# FIGN – Fidgetin in Homo sapiens

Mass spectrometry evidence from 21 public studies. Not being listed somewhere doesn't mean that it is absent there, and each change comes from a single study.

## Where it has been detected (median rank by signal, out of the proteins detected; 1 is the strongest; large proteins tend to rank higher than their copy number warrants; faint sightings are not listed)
2-cell embryo | no. 2100 of 6100 (1 study)
germinal vesicle oocytes | no. 2300 of 6000 (1 study)
embryoid bodies | no. 4700 of 9000 (1 study)
MAST109 cells | no. 5400 of 8700 (1 study)
U2OS cells | no. 5700 of 8700 (1 study)
foreskin fibroblasts | no. 6000 of 9000 (1 study)
D283 Med cells | no. 6300 of 9600 (1 study)
embryonic stem cells | no. 6200 of 9300 (2 studies, 6100 to 6200)
Huh7 cells | no. 7100 of 11000 (1 study)

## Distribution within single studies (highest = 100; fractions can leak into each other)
embryoid bodies 100, foreskin fibroblasts 55, embryonic stem cells 46
fractions of neural stem cells: cytosol 100, whole 78, nucleus 40

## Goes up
embryoid body differentiation vs undifferentiated stem cells, in embryoid bodies differentiated from human H9 embryonic stem cells vs human H9 embryonic stem cells: 2.1x (n=3)
embryoid body differentiation vs undifferentiated stem cells, in embryoid bodies differentiated from human HS980 embryonic stem cells vs human HS980 embryonic stem cells: 1.5x (n=3)
day 1 vs day 0 of neuronal differentiation, in H9 human embryonic stem cells differentiating into induced neurons by NGN2 induction: 2x (n=2)
day 2 vs day 0 of neuronal differentiation, in H9 human embryonic stem cells differentiating into induced neurons by NGN2 induction: 3.2x (n=2)
day 4 vs day 0 of neuronal differentiation, in H9 human embryonic stem cells differentiating into induced neurons by NGN2 induction: 5.4x (n=2)
day 6 vs day 0 of neuronal differentiation, in H9 human embryonic stem cells differentiating into induced neurons by NGN2 induction: 5.4x (n=2); this study has 3 more such comparisons
day 7 of neuronal induction vs undifferentiated iPSCs, in human iPSC-derived cells carrying doxycycline-inducible NGN2, cultured feeder-free: 2x (n=3)
day 14 of neuronal induction vs undifferentiated iPSCs, in human iPSC-derived cells carrying doxycycline-inducible NGN2, cultured feeder-free: 1.7x (n=3)
day 3 of neuronal differentiation vs undifferentiated iPSCs, in human KOLF2.1J iPSCs differentiated into neurons in culture: 3.8x (n=5)
talazoparib (50 nM, 48 h) vs DMSO, in human MEL202 uveal melanoma cells with SF3B1 R625G mutation: 1.7x (n=3)

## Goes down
day 5 vs day 3 of doxycycline-induced NGN3 differentiation, in human NGN3-inducible iPSC-derived neurons (NGN3m line) differentiated in culture: quantified only in Day 3 (n=3)
PRLX-93936 (500 nM, 10 h) vs DMSO, in human PANC-1 pancreatic cancer cells: 1.8x (n=3)
RMC-7977 (168 h) vs DMSO, in human PANC-1 pancreatic cancer cells: 1.9x (n=3)
TBXT-inhibiting DARPin D4 vs control DARPin E3_5, both with non-targeting sgRNA, in human UM-Chor1 chordoma cells expressing Cas9: quantified only in control (n=3)

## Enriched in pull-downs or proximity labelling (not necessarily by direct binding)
myc-BirA*-TLE1 proximity labelling vs myc-BirA* alone, in streptavidin pull-downs from human U2OS cells expressing myc-BirA* constructs: quantified only in TLE1 bait (n=2)
myc-BirA*-TLE3 proximity labelling vs myc-BirA* alone, in streptavidin pull-downs from human U2OS cells expressing myc-BirA* constructs: quantified only in TLE3 bait (n=2)

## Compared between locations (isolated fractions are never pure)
nuclear fraction vs cytoplasmic fraction, in Homo sapiens HEK293F cells: quantified only in nucleus input (n=4)
nucleus vs whole cell input, in human neural stem cells: 1.9x lower (n=4)
nucleus vs cytosol, in human neural stem cells: 2.4x lower (n=4)

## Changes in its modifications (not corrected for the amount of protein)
K377 acetylation (Q5HY92): HDAC3 knockout with catalytically inactive HDAC3 vs wild type, in human HAP1 cells: 2.1x higher (n=3)
T400 phosphorylation (Q5HY92): DYRK1A(WT)-SFB overexpression vs parental, in human RPE-1 retinal pigment epithelial cells: 1.5x lower (n=4)
T400 phosphorylation (Q5HY92): 1 day vs 0 min of differentiation, in human pluripotent stem cells differentiating into cerebral organoids: 1.4x higher (n=4)
T400 phosphorylation (Q5HY92): 4 days vs 0 min of differentiation, in human pluripotent stem cells differentiating into cerebral organoids: 1.9x higher (n=4)
T400 phosphorylation (Q5HY92): 8 days vs 0 min of differentiation, in human pluripotent stem cells differentiating into cerebral organoids: 2.4x higher (n=4)